## Yeast proteome after deletion of the NatA catalytic subunit Naa10, on glycerol

NatA, made of the catalytic subunit Naa10 (Ard1) and the auxiliary subunit Naa15 (Nat1), acetylates the N-terminus of many yeast proteins after the initiator methionine has been removed. Here, BY4741-background yeast lacking NAA10 was compared with the wild type, both grown at 30 °C in synthetic complete medium with glycerol. Glycerol cannot be fermented, so cells on this carbon source must respire.

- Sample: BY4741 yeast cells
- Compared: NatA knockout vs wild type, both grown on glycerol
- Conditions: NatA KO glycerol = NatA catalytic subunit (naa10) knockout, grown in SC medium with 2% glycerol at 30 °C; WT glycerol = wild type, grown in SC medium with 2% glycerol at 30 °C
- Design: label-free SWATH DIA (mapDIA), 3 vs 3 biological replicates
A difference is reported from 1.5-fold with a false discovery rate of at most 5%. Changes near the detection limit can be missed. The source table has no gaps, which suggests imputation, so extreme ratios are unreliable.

Of 1467 proteins tested, 65 were higher and 94 lower in “NatA KO glycerol” than in “WT glycerol”.

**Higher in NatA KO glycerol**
COA1 (Cytochrome c oxidase assembly factor 1): 4.4×; DUR1,2 (Urea amidolyase): 4.2×; PHO81 (Phosphate system positive regulatory protein PHO81): 4.2×; BMH2 (Protein BMH2): 3.9×; YNR034W-A (Uncharacterized protein YNR034W-A): 3.9×; SBA1 (Co-chaperone protein SBA1): 3.6×; RTC3 (Restriction of telomere capping protein 3): 3.4×; IMD4 (Inosine-5'-monophosphate dehydrogenase 4): 3×; HAM1 (Inosine triphosphate pyrophosphatase): 2.8×; AMS1 (Alpha-mannosidase): 2.7×; PAB1 (Polyadenylate-binding protein, cytoplasmic and nuclear): 2.5×; HSP12 (12 kDa heat shock protein): 2.4×; HBT1 (Protein HBT1): 2.4×; APT1 (Adenine phosphoribosyltransferase 1): 2.3×; ADE13 (Adenylosuccinate lyase): 2.2×; TMA10 (Translation machinery-associated protein 10): 2.2×; 2/YKL157W/YHR047C: 2.2×.
MSC1 (Meiotic sister chromatid recombination protein 1): 2.2×; HSP26 (Heat shock protein 26): 2.1×; GAD1 (Glutamate decarboxylase): 2.1×; 2/YDR001C/YBR001C: 2.1×; SDS24 (Protein SDS24): 2.1×; RNR2 (Ribonucleoside-diphosphate reductase small chain 1): 2×; TFS1 (Carboxypeptidase Y inhibitor): 2×; TRM3 (tRNA (guanosine(18)-2'-O)-methyltransferase): 2×; YPL067C (Uncharacterized protein YPL067C): 2×; APE1 (Vacuolar aminopeptidase 1): 1.9×; SEC14 (SEC14 cytosolic factor): 1.9×; IFA38 (Very-long-chain 3-oxoacyl-CoA reductase): 1.9×; YOR020W-A (Uncharacterized protein YOR020W-A): 1.9×; RFA3 (Replication factor A protein 3): 1.9×; APE2 (Aminopeptidase 2, mitochondrial): 1.8×; YPR172W (Pyridoxamine 5'-phosphate oxidase homolog): 1.8×; AIM17 (Probable oxidoreductase AIM17): 1.8×.
NNR2 (ATP-dependent (S)-NAD(P)H-hydrate dehydratase): 1.8×; ALD2 (Aldehyde dehydrogenase [NAD(P)+] 1): 1.8×; PEP4 (Saccharopepsin): 1.8×; SOL4 (6-phosphogluconolactonase 4): 1.8×; APE3 (Aminopeptidase Y): 1.8×; ATG42 (Vacuolar serine-type carboxypeptidase ATG42): 1.8×; ASF1 (Histone chaperone ASF1): 1.8×; 4/YHR215W/YBR093C/YBR092C/YAR071W: 1.8×; SOD1 (Superoxide dismutase [Cu-Zn]): 1.8×; YPR127W (Putative pyridoxal reductase): 1.7×; GSP2 (GTP-binding nuclear protein GSP2/CNR2): 1.6×; LAP2 (Leucine aminopeptidase 2): 1.6×; GRX5 (Monothiol glutaredoxin-5, mitochondrial): 1.6×; ALD3 (Aldehyde dehydrogenase [NAD(P)+] 2): 1.6×; RNR4 (Ribonucleoside-diphosphate reductase small chain 2): 1.6×; HXK1 (Hexokinase-1): 1.6×; PRB1 (Cerevisin): 1.6×.
PRE4 (Proteasome subunit beta type-7): 1.6×; TOM40 (Mitochondrial import receptor subunit TOM40): 1.6×; UGA1 (4-aminobutyrate aminotransferase): 1.6×; 2/YMR170C/YMR169C: 1.6×; 2/YJR148W/YHR208W: 1.6×; EMI2 (Putative glucokinase-2): 1.6×; DCS1 (m7GpppX diphosphatase): 1.6×; GPD2 (Glycerol-3-phosphate dehydrogenase [NAD(+)] 2, mitochondrial): 1.6×; NOP53 (Ribosome biogenesis protein NOP53): 1.6×; CPS1 (Carboxypeptidase S): 1.6×; ADE12 (Adenylosuccinate synthetase): 1.6×; NMA111 (Pro-apoptotic serine protease NMA111): 1.6×; NNR1 (NAD(P)H-hydrate epimerase): 1.5×; GPH1 (Glycogen phosphorylase): 1.5×.

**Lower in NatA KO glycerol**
NAT1 (N-terminal acetyltransferase A complex subunit NAT1): 8×; MET3 (Sulfate adenylyltransferase): 6×; MRPL17 (Large ribosomal subunit protein mL46): 5.8×; CPA2 (Carbamoyl phosphate synthase arginine-specific large chain): 5.6×; ARD1 (N-terminal acetyltransferase A complex catalytic subunit ARD1): 5×; SNZ1 (Pyridoxal 5'-phosphate synthase subunit SNZ1): 4.9×; BNA5 (Kynureninase): 3.7×; ARO10 (Transaminated amino acid decarboxylase): 3.1×; TRA1 (SAGA complex/NuA4 acetyltransferase complex subunit TRA1): 2.9×; 2/YJR109C/YJL130C: 2.9×; NCE103 (Carbonic anhydrase): 2.8×; GLT1 (Glutamate synthase [NADH]): 2.7×; MET14 (Adenylyl-sulfate kinase): 2.6×; SET2 (Histone-lysine N-methyltransferase, H3 lysine-36 specific): 2.6×; 41/YPR158W-B/YPR158C-D/YPR137C-B/YPL257W: 2.6×; SSA2 (Heat shock protein SSA2): 2.6×; ALB1 (Ribosome biogenesis protein ALB1): 2.5×; SCP1 (Transgelin): 2.5×; ERG1 (Squalene epoxidase ERG1): 2.4×; 2/YNL031C/YBR010W: 2.4×; MET10 (Sulfite reductase [NADPH] flavoprotein component): 2.4×; ARG1 (Argininosuccinate synthase): 2.4×; GDH1 (NADP-specific glutamate dehydrogenase 1): 2.3×; 2/YNR070W/YDR011W: 2.3×; NPY1 (NAD-capped RNA hydrolase NPY1): 2.2×; BNA1 (3-hydroxyanthranilate 3,4-dioxygenase): 2.2×; HEM1 (5-aminolevulinate synthase, mitochondrial): 2.2×; 29/YPR158W-B/YPR158C-D/YPR137C-B/YPL257W: 2.1×; ACO2 (Homocitrate dehydratase, mitochondrial): 2.1×; FUR1 (Uracil phosphoribosyltransferase): 2×.
SBH1 (Protein transport protein SBH1): 2×; MCK1 (Protein kinase MCK1): 2×; CIR2 (Probable electron transfer flavoprotein-ubiquinone oxidoreductase, mitochondrial): 2×; SPA2 (Protein SPA2): 2×; ARG3 (Ornithine carbamoyltransferase): 1.9×; 2/YPL036W/YGL008C: 1.9×; NHP6A (Non-histone chromosomal protein 6A): 1.9×; NDI1 (Rotenone-insensitive NADH-ubiquinone oxidoreductase, mitochondrial): 1.9×; GND1 (6-phosphogluconate dehydrogenase, decarboxylating 1): 1.9×; LSC2 (Succinate--CoA ligase [ADP-forming] subunit beta, mitochondrial): 1.9×; ERG11 (Lanosterol 14-alpha demethylase CYP51): 1.9×; ATP16 (ATP synthase subunit delta, mitochondrial): 1.8×; BNA6 (Nicotinate-nucleotide pyrophosphorylase [carboxylating]): 1.8×; EXG1 (Glucan 1,3-beta-glucosidase I/II): 1.8×; ERG6 (Sterol 24-C-methyltransferase ERG6): 1.8×; RPC10 (DNA-directed RNA polymerases I, II, and III subunit RPABC4): 1.8×; EHT1 (Medium-chain fatty acid ethyl ester synthase/esterase 2): 1.8×; ALD6 (Magnesium-activated aldehyde dehydrogenase, cytosolic): 1.8×; SAM1 (S-adenosylmethionine synthase 1): 1.8×; LYS9 (Saccharopine dehydrogenase [NADP(+), L-glutamate-forming]): 1.8×; HOS3 (Histone deacetylase HOS3): 1.8×; ACO1 (Aconitate hydratase, mitochondrial): 1.8×; TYS1 (Tyrosine--tRNA ligase, cytoplasmic): 1.8×; IDP1 (Isocitrate dehydrogenase [NADP], mitochondrial): 1.7×; EGD2 (Nascent polypeptide-associated complex subunit alpha): 1.7×; 2/YER103W/YBL075C: 1.7×; URA2 (Multifunctional protein URA2): 1.7×; KGD1 (2-oxoglutarate dehydrogenase, mitochondrial): 1.7×; BNA4 (Kynurenine 3-monooxygenase): 1.7×; MDH3 (Malate dehydrogenase, peroxisomal): 1.7×.
CYS3 (Cystathionine gamma-lyase): 1.7×; ATP4 (ATP synthase subunit 4, mitochondrial): 1.7×; ATP7 (ATP synthase subunit d, mitochondrial): 1.7×; TKL1 (Transketolase 1): 1.7×; 28/YPR158C-D/YPR158C-C/YPR137C-B/YPR137C: 1.7×; FUM1 (Fumarate hydratase, mitochondrial): 1.7×; YHM2 (Citrate/oxoglutarate carrier protein): 1.7×; ADH5 (Alcohol dehydrogenase 5): 1.7×; INH1 (F(1)-ATPase inhibitor IF(1), mitochondrial): 1.6×; SRB2 (Mediator of RNA polymerase II transcription subunit 20): 1.6×; ATP20 (ATP synthase subunit g, mitochondrial): 1.6×; SAM2 (S-adenosylmethionine synthase 2): 1.6×; URA8 (CTP synthase 2): 1.6×; QCR2 (Cytochrome b-c1 complex subunit 2, mitochondrial): 1.6×; PYC1 (Pyruvate carboxylase 1): 1.6×; SNQ2 (Protein SNQ2): 1.6×; IDH1 (Isocitrate dehydrogenase [NAD] subunit 1, mitochondrial): 1.6×; PET10 (Protein PET10): 1.6×; ATP1 (ATP synthase subunit alpha, mitochondrial): 1.6×; HIS4 (Histidine biosynthesis trifunctional protein): 1.6×; KGD2 (Dihydrolipoyllysine-residue succinyltransferase component of 2-oxoglutarate dehydrogenase complex, mitochondrial): 1.6×; 2/YBR085W/YBL030C: 1.6×; NOB1 (20S-pre-rRNA D-site endonuclease NOB1): 1.6×; CAR2 (Ornithine aminotransferase): 1.5×; FAS2 (Fatty acid synthase subunit alpha): 1.5×; SOL3 (6-phosphogluconolactonase 3): 1.5×; HHO1 (Histone H1): 1.5×; LSB1 (LAS seventeen-binding protein 1): 1.5×; GUK1 (Guanylate kinase): 1.5×; YHB1 (Flavohemoprotein): 1.5×.
YPL225W (Protein PBDC1 homolog): 1.5×; ALT1 (Alanine aminotransferase, mitochondrial): 1.5×; 3/YLL024C/YBL075C/YAL005C: 1.5×; YHI9 (Uncharacterized isomerase YHI9): 1.5×.

NAT1 is the most strongly reduced protein and ARD1 is also strongly lower, confirming the loss of the complex. Enzymes of sulfate assimilation (MET3, MET14, MET10) and of arginine synthesis (CPA2, ARG1) are lower, as is the arginine-degrading enzyme CAR2. Stress proteins HSP12 and HSP26 and the purine enzymes ADE13, IMD4 and APT1 are higher.